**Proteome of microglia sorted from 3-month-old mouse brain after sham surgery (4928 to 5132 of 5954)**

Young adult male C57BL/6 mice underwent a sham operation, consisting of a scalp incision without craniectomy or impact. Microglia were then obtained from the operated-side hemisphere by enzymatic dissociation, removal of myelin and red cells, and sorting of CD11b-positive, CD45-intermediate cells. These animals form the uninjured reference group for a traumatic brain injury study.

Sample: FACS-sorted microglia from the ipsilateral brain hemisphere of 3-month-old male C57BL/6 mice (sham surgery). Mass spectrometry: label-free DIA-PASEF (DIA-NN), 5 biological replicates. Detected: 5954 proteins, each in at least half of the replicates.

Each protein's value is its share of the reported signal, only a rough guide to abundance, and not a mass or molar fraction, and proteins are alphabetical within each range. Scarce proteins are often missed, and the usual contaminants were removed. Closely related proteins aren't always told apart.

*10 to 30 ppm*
Acsbg1 (Long-chain-fatty-acid--CoA ligase ACSBG1) [Q99PU5]; Afg1l (AFG1-like ATPase) [Q3V384]; Agl (Glycogen debranching enzyme) [F8VPN4]; Agmo (Alkylglycerol monooxygenase) [Q8BS35]; Akap11 (A kinase anchor protein 11) [E9Q777]; Aldh1b1 (Aldehyde dehydrogenase X, mitochondrial) [Q9CZS1]; Ank2 (Ankyrin-2) [Q8C8R3]; Ank3 (Ankyrin-3) [G5E8K5]; Arfgef2 (Brefeldin A-inhibited guanine nucleotide-exchange protein 2) [A2A5R2]; Ascc1 (Activating signal cointegrator 1 complex subunit 1) [Q9D8Z1]; Asxl2 (Putative Polycomb group protein ASXL2) [Q8BZ32]; Atl2 (Atlastin-2) [Q6PA06]; Avl9 (Late secretory pathway protein AVL9 homolog) [Q80U56]; B4galnt1 (Beta-1,4 N-acetylgalactosaminyltransferase 1) [Q09200]; Bcam (Basal cell adhesion molecule) [Q9R069]; Bcl9 (B-cell CLL/lymphoma 9 protein) [Q9D219]; Birc2 (Baculoviral IAP repeat-containing protein 2) [Q62210]; Bnip3 (BCL2/adenovirus E1B 19 kDa protein-interacting protein 3) [O55003]; Brd1 (Bromodomain-containing protein 1) [G5E8P1]; C1qtnf4 (Complement C1q tumor necrosis factor-related protein 4) [Q8R066]; Cab39l (Calcium-binding protein 39-like) [Q9DB16]; Camsap2 (Calmodulin-regulated spectrin-associated protein 2) [Q8C1B1]; Capn3 (Calpain-3) [Q64691]; Casp2 (Caspase-2) [P29594].
Ccnh (Cyclin-H) [Q61458]; Cdh2 (Cadherin-2) [P15116]; Cep128 (Centrosomal protein of 128 kDa) [Q8BI22]; Cfap418 (Cilia- and flagella-associated protein 418) [Q3UJP5]; Chd2 (Chromodomain-helicase-DNA-binding protein 2) [E9PZM4]; Clasp1 (CLIP-associating protein 1) [Q80TV8]; Cluh (Clustered mitochondria protein homolog) [Q5SW19]; Cog4 (Conserved oligomeric Golgi complex subunit 4) [Q8R1U1]; Cog5 (Conserved oligomeric Golgi complex subunit 5) [Q8C0L8]; Cog6 (Conserved oligomeric Golgi complex subunit 6) [Q8R3I3]; Cog8 (Conserved oligomeric Golgi complex subunit 8) [Q9JJA2]; Crmp1 (Dihydropyrimidinase-related protein 1) [P97427]; Custos (Protein CUSTOS) [Q3UY34]; Cwf19l2 (CWF19-like protein 2) [Q8BG79]; Cyld (Ubiquitin carboxyl-terminal hydrolase CYLD) [Q80TQ2]; Ddx20 (Probable ATP-dependent RNA helicase DDX20) [Q9JJY4]; Ddx50 (ATP-dependent RNA helicase DDX50) [Q99MJ9]; Def6 (Differentially expressed in FDCP 6) [Q8C2K1]; Dhrs11 (Dehydrogenase/reductase SDR family member 11) [Q3U0B3]; Dhx30 (ATP-dependent RNA helicase DHX30) [Q99PU8]; Disc1 (Disrupted in schizophrenia 1 homolog) [Q811T9]; Eef1akmt1 (EEF1A lysine methyltransferase 1) [Q9CY45]; Eps8l1 (Epidermal growth factor receptor kinase substrate 8-like protein 1) [Q8R5F8]; Ercc2 (General transcription and DNA repair factor IIH helicase subunit XPD) [O08811].
Ercc4 (DNA repair endonuclease XPF) [Q9QZD4]; Ermn (Ermin) [Q5EBJ4]; Esam (Endothelial cell-selective adhesion molecule) [Q925F2]; Evi2b (Protein EVI2B) [Q8VD58]; F8a1 (40-kDa huntingtin-associated protein) [Q00558]; Fabp7 (Fatty acid-binding protein, brain) [P51880]; Fam234b (Protein FAM234B) [Q8BYI8]; Fam98c (Family with sequence similarity 98, member C) [E9PYD1]; Fbxo38 (F-box only protein 38) [Q8BMI0]; Fcgbp (Mucin-2) [E9Q0B5]; Fchsd1 (F-BAR and double SH3 domains protein 1) [Q6PFY1]; Fcsk (L-fucose kinase) [Q7TMC8]; Ferry3 (FERRY endosomal RAB5 effector complex subunit 3) [Q91YN0]; Fgf2 (Fibroblast growth factor 2) [P15655]; Fnbp1l (Formin-binding protein 1-like) [Q8K012]; Fos (Protein c-Fos) [P01101]; Foxj2 (Forkhead box protein J2) [Q9ES18]; Gdpd1 (Lysophospholipase D GDPD1) [Q9CRY7]; Gipc1 (PDZ domain-containing protein GIPC1) [Q9Z0G0]; Gkap1 (G kinase-anchoring protein 1) [Q9JMB0]; Gnpat (Dihydroxyacetone phosphate acyltransferase) [P98192]; Golim4 (Golgi integral membrane protein 4) [Q8BXA1]; Gpr84 (G-protein coupled receptor 84) [Q8CIM5]; Gpsm1 (G-protein-signaling modulator 1) [Q6IR34].
Grm3 (Metabotropic glutamate receptor 3) [Q9QYS2]; Hacl1 (2-hydroxyacyl-CoA lyase 1) [Q9QXE0]; Haus1 (HAUS augmin-like complex subunit 1) [Q8BHX1]; Hbs1l (HBS1-like protein) [Q69ZS7]; Hdhd3 (Haloacid dehalogenase-like hydrolase domain-containing protein 3) [Q9CYW4]; Heatr3 (HEAT repeat-containing protein 3) [Q8BQM4]; Hgh1 (Protein HGH1 homolog) [Q8C3I8]; Hps4 (BLOC-3 complex member HPS4) [Q99KG7]; Hspa12a (Heat shock 70 kDa protein 12A) [Q8K0U4]; Htra1 (Serine protease HTRA1) [Q9R118]; Idua (Alpha-L-iduronidase) [P48441]; Ifit3 (Interferon-induced protein with tetratricopeptide repeats 3) [Q64345]; Ing5 (Inhibitor of growth protein 5) [Q9D8Y8]; Ino80 (Chromatin-remodeling ATPase INO80) [Q6ZPV2]; Ints11 (Integrator complex subunit 11) [Q9CWS4]; Ints7 (Integrator complex subunit 7) [Q7TQK1]; Ints8 (Integrator complex subunit 8) [Q80V86]; Irak2 (Interleukin-1 receptor-associated kinase-like 2) [Q8CFA1]; Itfg2 (KICSTOR complex protein ITFG2) [Q91WI7]; Itga5 (Integrin alpha-5) [P11688]; Lama2 (Laminin subunit alpha-2) [Q60675]; Lars2 (Probable leucine--tRNA ligase, mitochondrial) [Q8VDC0]; Lat2 (Linker for activation of T-cells family member 2) [Q9JHL0]; Lsamp (Limbic system-associated membrane protein) [Q8BLK3].
Lsm10 (U7 snRNA-associated Sm-like protein LSm10) [Q8QZX5]; Lyrm7 (Complex III assembly factor LYRM7) [Q9DA03]; Mak16 (Protein MAK16 homolog) [Q8BGS0]; Map3k20 (Mitogen-activated protein kinase kinase kinase 20) [Q9ESL4]; Med12 (Mediator of RNA polymerase II transcription subunit 12) [A2AGH6]; Med24 (Mediator of RNA polymerase II transcription subunit 24) [Q99K74]; Mettl1 (tRNA (guanine-N(7)-)-methyltransferase) [Q9Z120]; Mgam (Sucrase-isomaltase, intestinal) [A0A571BF69]; Mgat1 (Alpha-1,3-mannosyl-glycoprotein 2-beta-N-acetylglucosaminyltransferase) [P27808]; Mib2 (E3 ubiquitin-protein ligase MIB2) [Q8R516]; Mier3 (Mesoderm induction early response protein 3) [Q3UHF3]; Mocs1 (Molybdenum cofactor biosynthesis protein 1) [Q5RKZ7]; Morf4l2 (Mortality factor 4-like protein 2) [Q9R0Q4]; Mrps6 (Small ribosomal subunit protein bS6m) [P58064]; Mtmr1 (Phosphatidylinositol-3-phosphate phosphatase MTMR1) [Q9Z2C4]; Mtnd4 (NADH-ubiquinone oxidoreductase chain 4) [P03911]; Naa80 (N-alpha-acetyltransferase 80) [Q9R123]; Nav1 (Neuron navigator 1) [Q8CH77]; Nckap1 (Nck-associated protein 1) [P28660]; Ndufaf1 (Complex I intermediate-associated protein 30, mitochondrial) [Q9CWX2]; Nedd1 (Protein NEDD1) [P33215]; Negr1 (Neuronal growth regulator 1) [Q80Z24]; Nf1 (Neurofibromin) [Q04690]; Nif3l1 (NIF3-like protein 1) [Q9EQ80].
Nsd1 (Histone-lysine N-methyltransferase, H3 lysine-36 specific) [O88491]; Nudt13 (NAD(P)H pyrophosphatase NUDT13, mitochondrial) [Q8JZU0]; P10404 (MLV-related proviral Env polyprotein); Pdcd7 (Programmed cell death protein 7) [Q9WTY1]; Pdp1 ([Pyruvate dehydrogenase [acetyl-transferring]]-phosphatase 1, mitochondrial) [Q3UV70]; Phkg2 (Phosphorylase b kinase gamma catalytic chain, liver/testis isoform) [Q9DB30]; Pi4k2a (Phosphatidylinositol 4-kinase type 2-alpha) [Q2TBE6]; Pi4kb (Phosphatidylinositol 4-kinase beta) [Q8BKC8]; Pih1d1 (PIH1 domain-containing protein 1) [Q9CQJ2]; Pik3c2a (Phosphatidylinositol 4-phosphate 3-kinase C2 domain-containing subunit alpha) [Q61194]; Pkp3 (Plakophilin-3) [Q9QY23]; Plaat3 (Phospholipase A and acyltransferase 3) [Q8R3U1]; Pnkd (Probable thioesterase PNKD) [Q69ZP3]; Pold3 (DNA polymerase delta subunit 3) [Q9EQ28]; Polr1a (DNA-directed RNA polymerase I subunit RPA1) [O35134]; Polr3e (DNA-directed RNA polymerase III subunit RPC5) [Q9CZT4]; Pop1 (Processing of 1, ribonuclease P/MRP family, (S. cerevisiae)) [Q8K205]; Ppcs (Phosphopantothenate--cysteine ligase) [Q8VDG5]; Ppfibp2 (Liprin-beta-2) [O35711]; Ppp4r3b (Serine/threonine-protein phosphatase 4 regulatory subunit 3B) [Q922R5]; Ptk2 (Focal adhesion kinase 1) [P34152]; Pwp1 (Periodic tryptophan protein 1 homolog) [Q99LL5]; Pwp2 (Periodic tryptophan protein 2 homolog) [Q8BU03]; Pwwp3a (PWWP domain-containing DNA repair factor 3A) [Q6DID5].
R3hdm1 (R3H domain containing 1) [E9Q9Q2]; Rbp1 (Retinol-binding protein 1) [Q00915]; Rcbtb2 (RCC1 and BTB domain-containing protein 2) [Q99LJ7]; Rgl2 (Ral guanine nucleotide dissociation stimulator-like 2) [Q61193]; Ripk3 (Receptor-interacting serine/threonine-protein kinase 3) [Q9QZL0]; Rnaseh2b (Ribonuclease H2 subunit B) [Q80ZV0]; Rnf216 (E3 ubiquitin-protein ligase RNF216) [P58283]; Rpap3 (RNA polymerase II-associated protein 3) [Q9D706]; Sars2 (Serine--tRNA ligase, mitochondrial) [Q9JJL8]; Sbf1 (Myotubularin-related protein 5) [Q6ZPE2]; Sco1 (Protein SCO1 homolog, mitochondrial) [Q5SUC9]; Sco2 (Protein SCO2 homolog, mitochondrial) [Q8VCL2]; Sirt1 (NAD-dependent protein deacetylase sirtuin-1) [Q923E4]; Slc4a4 (Electrogenic sodium bicarbonate cotransporter 1) [O88343]; Slc7a6os (Probable RNA polymerase II nuclear localization protein SLC7A6OS) [Q7TPE5]; Slc8a1 (Sodium/calcium exchanger 1) [P70414]; Smg1 (Serine/threonine-protein kinase SMG1) [Q8BKX6]; Smg9 (Nonsense-mediated mRNA decay factor SMG9) [Q9DB90]; Smug1 (Single-strand selective monofunctional uracil DNA glycosylase) [Q6P5C5]; Snip1 (Smad nuclear-interacting protein 1) [Q8BIZ6]; Snx30 (Sorting nexin-30) [Q8CE50]; Sra1 (Steroid receptor RNA activator 1) [Q80VJ2]; Stk25 (Serine/threonine-protein kinase 25) [Q9Z2W1]; Szrd1 (SUZ RNA-binding domain-containing) [Q6NXN1].
Taf5l (TAF5-like RNA polymerase II p300/CBP-associated factor-associated factor 65 kDa subunit 5L) [Q91WQ5]; Tbc1d10a (TBC1 domain family member 10A) [P58802]; Tex2 (Testis-expressed protein 2) [Q6ZPJ0]; Tfrc (Transferrin receptor protein 1) [Q62351]; Tmem131 (Transmembrane protein 131) [O70472]; Tmem175 (Endosomal/lysosomal proton channel TMEM175) [Q9CXY1]; Tnnc2 (Troponin C, skeletal muscle) [P20801]; Trim35 (E3 ubiquitin-protein ligase TRIM35) [Q8C006]; Tsr1 (Pre-rRNA-processing protein TSR1 homolog) [Q5SWD9]; Txlng (Gamma-taxilin) [Q8BHN1]; Tyk2 (Non-receptor tyrosine-protein kinase TYK2) [Q9R117]; Ube2b (Ubiquitin-conjugating enzyme E2 B) [P63147]; Ubn1 (Ubinuclein-1) [Q4G0F8]; Uqcc6 (Ubiquinol-cytochrome c reductase complex assembly factor 6) [Q8BTC1]; Usp3 (Ubiquitin carboxyl-terminal hydrolase 3) [Q91W36]; Utp11 (Probable U3 small nucleolar RNA-associated protein 11) [Q9CZJ1]; Uxs1 (UDP-glucuronic acid decarboxylase 1) [Q91XL3]; Vgll4 (Transcription cofactor vestigial-like protein 4) [Q80V24]; Vps13d (Vacuolar protein sorting 13D) [B1ART1]; Vps53 (Vacuolar protein sorting-associated protein 53 homolog) [Q8CCB4]; Vtn (Vitronectin) [P29788]; Wdr55 (WD repeat-containing protein 55) [Q9CX97]; Wdr77 (Methylosome protein WDR77) [Q99J09]; Wwox (WW domain-containing oxidoreductase) [Q91WL8].
Xpa (DNA repair protein complementing XP-A cells homolog) [Q64267]; Zbp1 (Z-DNA-binding protein 1) [Q9QY24]; Zbtb2 (Zinc finger and BTB domain containing 2) [Q3V3W4]; Zbtb20 (Zinc finger and BTB domain-containing protein 20) [Q8K0L9]; Zdhhc13 (Palmitoyltransferase ZDHHC13) [Q9CWU2]; Zfyve16 (Zinc finger FYVE domain-containing protein 16) [Q80U44]; Znf281 (Zinc finger protein 281) [Q99LI5]; Znf335 (Zinc finger protein 335) [A2A5K6]; Znf48 (Zinc finger protein 48) [Q3US17]; Znf622 (Cytoplasmic 60S subunit biogenesis factor ZNF622) [Q91VY9]; Znf703 (Zinc finger protein 703) [P0CL69]; Znf865 (Zinc finger protein 865) [Q3U3I9]; Znrf2 (E3 ubiquitin-protein ligase ZNRF2) [Q71FD5].